Homo sapiens Peroxisomal 2,4-dienoyl-CoA reductase [(3E)-enoyl-CoA-producing] (DECR2) (entries 1 to 254 of 508)

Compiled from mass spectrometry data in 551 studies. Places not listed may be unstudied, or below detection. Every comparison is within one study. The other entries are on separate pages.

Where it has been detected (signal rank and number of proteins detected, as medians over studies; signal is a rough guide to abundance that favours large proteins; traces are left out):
- prostate tumor orthograft (Homo sapiens with Mus musculus); #160 of 3000 (1 study)
- liver spheroids; #400 of 3700 (2 studies, 390 to 420)
- kidney tubules; #530 of 5000 (1 study)
- primary hepatocytes; #690 of 4900 (3 studies, 610 to 1000)
- hepatocytes; #660 of 3500 (7 studies, 420 to 1100)
- hepatocyte spheroids; #640 of 3200 (3 studies, 540 to 1100)
- liver; #900 of 4700 (21 studies, middle half 780 to 1000)
- induced hepatocytes; #1100 of 5900 (1 study)
- NUGC-4 cells; #720 of 2300 (1 study)
- jejunal enterocytes; #1200 of 6200 (1 study)
- OV231 cells; #1300 of 7200 (1 study)
- 22Rv1 cells; #1200 of 5100 (8 studies, middle half 1100 to 1600)
- kidney; #950 of 3100 (8 studies, middle half 870 to 1300)
- VL-17A cells; #1400 of 6100 (1 study)
- Hep3B2.1-7 cells; #1500 of 6600 (1 study)
- Calu-3 cells; #1600 of 7400 (2 studies, 1500 to 1700)
- mammary xenograft tumor (Homo sapiens with Mus musculus); #1700 of 8100 (1 study)
- proximal tubular epithelial cells; #1500 of 6400 (1 study)
- liver metastasis; #1600 of 7000 (1 study)
- LNCaP cells; #1500 of 6300 (5 studies, 1100 to 3100)
- colon goblet cells; #1600 of 6800 (1 study)
- patient-derived tumoroids; #1600 of 6600 (1 study)
- prostate cancer cells; #1500 of 5500 (2 studies, 770 to 2100)
- breast tumor; #1300 of 4600 (3 studies, 1100 to 2000)
- renal proximal tubular epithelial cells; #1700 of 7500 (1 study)
- renal proximal tubular epithelial cells (Homo sapiens with BK polyomavirus); #1800 of 7500 (1 study)
- colon organoids; #1800 of 7500 (1 study)
- kidney tubulointerstitium; #1700 of 6800 (1 study)
- Ishikawa cells; #1700 of 6800 (1 study)
- colorectal tumor; #1900 of 8000 (2 studies, 740 to 3000)
- myospheres; #1100 of 2500 (1 study)
- cancer-associated fibroblasts; #1800 of 6700 (2 studies, 1600 to 1900)
- Calu-3 cells (Homo sapiens with Severe acute respiratory syndrome coronavirus 2); #1900 of 7400 (3 studies, 1500 to 3100)
- kidney cortex; #1500 of 4600 (2 studies, 1400 to 1600)
- HCCLM3 cells; #1700 of 5800 (1 study)
- Huh7 cells (Homo sapiens with MERS coronavirus); #1800 of 6900 (1 study)
- cholangiocytes; #1900 of 7500 (1 study)
- iPSC-derived cardiac cells; #1800 of 6800 (1 study)
- H441 cells; #1900 of 7600 (3 studies, 1900 to 2000)
- KM12 cells; #1700 of 5500 (2 studies, 1300 to 2000)
- mesenchymal stem cells; #1800 of 6800 (3 studies, 1800 to 1900)
- jejunal mucosa; #1800 of 6400 (1 study)
- osteoblasts; #1900 of 7100 (1 study)
- TIG-3 cells; #1900 of 6700 (1 study)
- occipital artery; #1500 of 4200 (1 study)
- MCF10A cells; #2000 of 6800 (6 studies, 1700 to 3700)
- pancreatic cancer cells; #1900 of 6300 (3 studies, 1400 to 3100)
- adrenal gland; #2000 of 6900 (2 studies, 1800 to 2300)
- pericytes; #2000 of 6500 (1 study)
- HPNE cells; #1700 of 4900 (1 study)
- transplanted colon organoids; #1700 of 4700 (1 study)
- HepaRG cells; #1200 of 2200 (3 studies, 530 to 1300)
- endothelial colony forming cells; #2400 of 8300 (1 study)
- TT cells; #2300 of 8100 (1 study)
- N/TERT-1 keratinocytes; #2100 of 6900 (1 study)
- SK-MEL-28 cells; #2700 of 11000 (1 study)
- ABC-1 cells; #1500 of 3300 (1 study)
- bile duct; #1800 of 4600 (1 study)
- BT-474 cells; #2000 of 5800 (4 studies, 1500 to 2700)
- intestinal organoid monolayers (Homo sapiens with microbial community); #2100 of 6300 (1 study)
- KM12C cells; #2200 of 6800 (1 study)
- jejunal enteroids; #2200 of 6700 (1 study)
- mesangial cells; #2200 of 6800 (1 study)
- iPSC-derived dopaminergic neurons; #2500 of 8800 (1 study)
- HepG2 cells; #2300 of 7000 (16 studies, middle half 1800 to 2700)
- MRC-5 cells; #2100 of 5900 (1 study)
- coronary artery endothelial cells; #1900 of 4800 (2 studies)
- HFFF-TERT fibroblasts (Homo sapiens with Human betaherpesvirus 5); #2300 of 7000 (2 studies, 2300 to 2400)
- MRC-5 cells (Homo sapiens with Simian adenovirus Y25 with Severe acute respiratory syndrome coronavirus 2); #2200 of 5900 (1 study)
- Panc-1 cells; #2300 of 6600 (5 studies, 1800 to 2900)
- Huh7 cells (Homo sapiens with SARS coronavirus); #2300 of 6500 (1 study)
- HFF-1 cells; #2400 of 7200 (2 studies, 1600 to 3200)
- AsPC-1 cells; #2100 of 5300 (2 studies, 1800 to 2400)
- Huh7 cells (Homo sapiens with Severe acute respiratory syndrome coronavirus 2); #2500 of 7600 (1 study)
- rectal cancer; #1800 of 4000 (1 study)
- internal thoracic artery endothelial cells; #1600 of 3000 (1 study)
- A549 cells (Homo sapiens with Influenza A virus); #2400 of 7100 (4 studies, 1500 to 2700)
- epithelium overlying fibroblastic foci; #1400 of 2500 (1 study)
- PEO1 cells; #2300 of 6300 (1 study)
- valve interstitial cells; #2500 of 7600 (1 study)
- MCF-7 cells; #2400 of 6500 (18 studies, middle half 1700 to 2800)
- dermal fibroblasts; #2200 of 5700 (7 studies, 1100 to 3400)
- NCI-H2030 cells; #2200 of 5600 (2 studies, 1800 to 2700)
- KM12L4a cells; #2200 of 5600 (1 study)
- blood platelets; #1900 of 4100 (1 study)
- HUVEC; #2600 of 7500 (4 studies, 1900 to 3600)
- blood outgrowth endothelial cells; #2800 of 8300 (1 study)
- Huh7 cells; #2600 of 7600 (7 studies, 1200 to 4000)
- pericytes (Homo sapiens with Severe acute respiratory syndrome coronavirus 2); #2400 of 6500 (1 study)
- A549-ACE2 cells (Homo sapiens with Severe acute respiratory syndrome coronavirus 2); #2300 of 5500 (2 studies, 1800 to 2700)
- MCF7-TR cells; #1700 of 3100 (1 study)
- monocyte-derived macrophages; #2300 of 5800 (4 studies, 1900 to 2900)
- gastric cancer cell lines; #2700 of 7500 (1 study)
- fibroblasts; #2500 of 6800 (5 studies, 2000 to 3800)
- fibroblasts (Homo sapiens with Human betaherpesvirus 5); #2600 of 6900 (1 study)
- thoracic aorta; #2600 of 6800 (1 study)
- Caco-2 cells (Homo sapiens with Severe acute respiratory syndrome coronavirus 2); #2500 of 6300 (2 studies, 2300 to 2700)
- LNCaP AI cells; #2600 of 6700 (1 study)
- UPMM3 cells; #1800 of 3200 (1 study)
- NCI-H660 cells; #3100 of 9500 (1 study)
- subcutaneous adipose tissue; #2200 of 4800 (2 studies, 2100 to 2200)
- A549 cells (Homo sapiens with Human adenovirus C serotype 5); #2400 of 5600 (1 study)
- cultured adipocytes; #2500 of 6000 (1 study)
- endothelial cells; #2100 of 4300 (1 study)
- hepatic stellate cells; #2600 of 6400 (1 study)
- prostate cancer organoids; #2700 of 7100 (1 study)
- SW1463 cells; #3000 of 8600 (1 study)
- iPSC-derived astrocytes; #2600 of 6800 (4 studies, 1200 to 3500)
- hepatocyte-like cells; #1800 of 3300 (1 study)
- pericytes (Homo sapiens with Human immunodeficiency virus 1 with Severe acute respiratory syndrome coronavirus 2); #2600 of 6500 (1 study)
- iPSC-derived endothelial cells; #2700 of 6700 (1 study)
- Huh-7 Lunet cells; #1700 of 2700 (1 study)
- SNU-423 cells; #2700 of 6600 (1 study)
- intestine; #1700 of 2600 (1 study)
- A549 cells; #2700 of 7100 (20 studies, middle half 2500 to 3200)
- bone marrow stromal stem cells; #2000 of 3700 (1 study)
- KM12SM cells; #2700 of 6700 (1 study)
- MIA PaCa-2 cells; #2600 of 6100 (7 studies, 1900 to 3400)
- OPM-2 cells; #3000 of 8100 (1 study)
- UPMM2 cells; #1800 of 3000 (1 study)
- HT-1080 cells; #3000 of 8200 (3 studies, 1200 to 4600)
- HT-29 cells; #3200 of 9400 (2 studies, 3000 to 3500)
- AML cells; #2600 of 6200 (2 studies, 1200 to 4000)
- THP-1 cells (Homo sapiens with Semliki Forest virus); #2400 of 4900 (1 study)
- lung endothelial cells; #3100 of 8500 (1 study)
- C3A cells; #2000 of 3400 (1 study)
- T47D cells; #2500 of 5600 (5 studies, 2200 to 3900)
- THP-1 macrophages (Homo sapiens with Vaccinia virus); #2900 of 7200 (1 study)
- colon; #2200 of 4400 (4 studies, 2100 to 3900)
- iPSC-derived cardioids; #2300 of 4600 (1 study)
- JHOC-5 cells; #2800 of 6900 (2 studies, 2400 to 3300)
- granulosa cells; #2000 of 3400 (1 study)
- HFFF2 cells; #2800 of 6700 (1 study)
- placenta barrier model; #2900 of 7000 (1 study)
- bone marrow mesenchymal stem cells; #2600 of 5500 (2 studies, 1800 to 3400)
- colorectal adenoma; #2500 of 5200 (2 studies, 1700 to 3300)
- adipocytes; #2100 of 3700 (2 studies, 2100 to 2200)
- aortic endothelial cells; #3200 of 8600 (1 study)
- skin tumor; #2800 of 6500 (1 study)
- dermal microvascular endothelial cells; #2900 of 6700 (2 studies, 1800 to 4000)
- Capan-2 cells; #2500 of 4900 (1 study)
- lung microvascular endothelial cells; #2400 of 4600 (1 study)
- MV4-11 cells; #2900 of 6700 (5 studies, 1900 to 3100)
- A549 cells (Homo sapiens with Simian adenovirus Y25 with Severe acute respiratory syndrome coronavirus 2); #2800 of 6400 (1 study)
- kidney endothelial cells; #3300 of 8500 (1 study)
- SK-BR-3 cells; #2600 of 5600 (1 study)
- pancreas; #2800 of 6200 (3 studies, 2000 to 3900)
- SK-N-BE(2) cells; #3100 of 7600 (1 study)
- A549-ACE2 cells; #2700 of 6000 (2 studies, 1800 to 3700)
- iPSC-derived macrophages; #3400 of 9100 (1 study)
- MD55A3 cells; #3200 of 7700 (1 study)
- HFFF-TERT fibroblasts; #3000 of 6900 (2 studies)
- cardiac endothelial cells; #3300 of 8400 (1 study)
- liver sinusoidal endothelial cells; #3000 of 6800 (1 study)
- OV81.2 cells; #3100 of 7200 (1 study)
- temporal artery; #2400 of 4200 (1 study)
- HepAD38 cells; #2400 of 4400 (1 study)
- SK-N-SH cells (Homo sapiens with Severe acute respiratory syndrome coronavirus 2); #2500 of 4600 (1 study)
- glioblastoma cells; #3100 of 7200 (3 studies, 3000 to 3900)
- Jurkat cells; #3100 of 7200 (8 studies, middle half 2900 to 3500)
- LS180 cells; #3800 of 11000 (1 study)
- 293T cells (Homo sapiens with Severe acute respiratory syndrome coronavirus 2); #3200 of 7600 (1 study)
- metastatic pancreatic ductal adenocarcinoma tumor; #3100 of 7000 (1 study)
- 293T cells; #3200 of 7600 (1 study)
- giant cell tumor of bone cells; #3100 of 7000 (1 study)
- HPAF-II cells; #2600 of 4900 (1 study)
- imBMEP-A cells; #2200 of 3500 (1 study)
- OE33 cells; #2800 of 5500 (1 study)
- tumor pericytes; #2800 of 5600 (1 study)
- SUM159PT cells; #2900 of 6000 (4 studies, 1500 to 5000)
- T24 cells; #3300 of 7700 (2 studies, 2900 to 3700)
- Caco-2 cells; #2700 of 5200 (3 studies, 1500 to 2800)
- K029A cells; #3100 of 6600 (1 study)
- skeletal muscle myotubes; #2200 of 3400 (2 studies, 2100 to 2400)
- lung; #3800 of 9800 (2 studies, 2500 to 5000)
- hepatic progenitor cells; #2200 of 3400 (1 study)
- A549 cells (Homo sapiens with Influenza B virus); #2800 of 5300 (1 study)
- brain microvascular endothelial cells; #3100 of 6500 (2 studies, 3000 to 3200)
- HFFF-TERT fibroblasts (Homo sapiens with Vaccinia virus); #3200 of 6900 (2 studies, 3100 to 3300)
- pancreatic stroma; #2800 of 5300 (1 study)
- ovarian clear cell carcinoma cells; #3000 of 6100 (1 study)
- IMR-90 cells; #3300 of 7500 (1 study)
- CD4+ T cells; #3400 of 7700 (1 study)
- cultured breast cell line; #3200 of 6900 (1 study)
- EA.hy926 cells; #3500 of 7900 (2 studies, 2700 to 4200)
- Hs 578T cells; #2900 of 5500 (1 study)
- cancer cell lines; #3300 of 6900 (2 studies, 2400 to 4100)
- umbilical vein endothelial cells; #3000 of 5900 (3 studies, 2500 to 3300)
- enteroids; #3100 of 6300 (1 study)
- brain endothelial cells; #3600 of 8500 (1 study)
- liver endothelial cells; #3600 of 8400 (1 study)
- A549-hACE2 cells; #3200 of 6700 (1 study)
- skin fibroblasts; #2700 of 4500 (4 studies, 2000 to 4400)
- MEL202 R625G-DEG cells; #3500 of 7900 (1 study)
- HL-60 cells; #3000 of 5700 (3 studies, 2400 to 3100)
- TEX cells; #3300 of 6800 (1 study)
- MDA-MB-231-LM2 cells; #3000 of 5600 (1 study)
- A549-hACE2 cells (Homo sapiens with Severe acute respiratory syndrome coronavirus 2); #3300 of 6700 (1 study)
- glioma stem cells; #3800 of 8500 (2 studies, 2900 to 4700)
- prefrontal cortex; #3800 of 8500 (1 study)
- HFF-1 cells (Homo sapiens with Human betaherpesvirus 5); #2900 of 5100 (1 study)
- limbal epithelial stem cells; #2600 of 4100 (1 study)
- melanoma; #3500 of 7300 (1 study)
- microglia; #3500 of 7200 (1 study)
- AGS cells; #3000 of 5300 (3 studies, 2500 to 3300)
- D283 Med cells; #4000 of 9600 (1 study)
- colorectal cancer organoids; #3300 of 6300 (2 studies, 2900 to 3600)
- THP-1 macrophages; #3100 of 5600 (4 studies, 2900 to 3600)
- osteosarcoma cells; #3500 of 7100 (1 study)
- keratinocytes; #2700 of 4400 (2 studies, 2300 to 3200)
- skin organoid epidermis; #3500 of 7100 (1 study)
- WM239A cells; #3600 of 7200 (1 study)
- THP-1 cells; #3200 of 5900 (11 studies, middle half 2800 to 4000)
- meibomian gland carcinoma cells; #2600 of 3800 (1 study)
- PLB-985 cells; #3300 of 5900 (1 study)
- astrocytes; #3200 of 5600 (1 study)
- gingival fibroblasts (Homo sapiens with Human alphaherpesvirus 1); #3100 of 5200 (1 study)
- LGG275 astrocytoma cells; #3100 of 5300 (1 study)
- ARPE-19 cells; #3500 of 6600 (2 studies, 3300 to 3700)
- BT-20 cells; #3900 of 8100 (1 study)
- synovial membrane; #3600 of 7000 (1 study)
- HFFF2 cells (Homo sapiens with Human betaherpesvirus 5); #3600 of 6800 (1 study)
- articular chondrocytes; #3700 of 7200 (1 study)
- MDA-MB-231 cells; #3600 of 7000 (9 studies, middle half 3200 to 5300)
- SU.86.86 cells; #3900 of 7900 (1 study)
- tumor; #3400 of 6200 (1 study)
- OVCAR-3 cells; #4000 of 8700 (2 studies, 3500 to 4500)
- BJ-5ta cells; #3500 of 6400 (1 study)
- HUVEC-CS cells; #3400 of 5900 (1 study)
- Kasumi-1 cells; #3200 of 5200 (2 studies, 2500 to 3800)
- MOLM-13 cells; #3400 of 5800 (3 studies, 2400 to 4000)
- exocrine pancreas parenchyma; #3400 of 5900 (1 study)
- synovial fibroblasts; #3400 of 6000 (1 study)
- foreskin fibroblasts; #3800 of 7200 (1 study)
- HEK293T cells; #4000 of 8000 (10 studies, middle half 3000 to 4900)
- CaOV3 cells; #3200 of 5000 (1 study)
- KG-1 cells; #3500 of 6000 (1 study)
- MUTZ-3 cells; #2900 of 4200 (1 study)
- urothelial cells; #3900 of 7500 (1 study)
- MCF7 and T47D cells; #3900 of 7400 (1 study)
- A2780 cells; #3900 of 7300 (3 studies, 3400 to 4300)
- esophagus; #3500 of 5900 (2 studies, 3000 to 4000)
- NCI-H929 cells; #4200 of 8500 (1 study)
- aortic smooth muscle cells; #3300 of 5300 (1 study)
- GP2d cells; #3600 of 6200 (1 study)
- urothelial cells (Homo sapiens with BK polyomavirus); #4000 of 7500 (1 study)
- HPAC cells; #3600 of 6100 (1 study)
- trophectoderm-like cells; #4300 of 8600 (1 study)
- CD4+ CAR-T cells; #3300 of 5100 (1 study)
- LM3 cells; #3400 of 5300 (1 study)
- PC-3 cells; #4000 of 7500 (5 studies, 2900 to 4700)
- cultured cancer cells; #4200 of 8300 (1 study)
- fibroblasts (Homo sapiens with Murine respirovirus); #4000 of 7300 (1 study)
- low-grade serous ovarian carcinoma cell lines; #3500 of 5500 (1 study)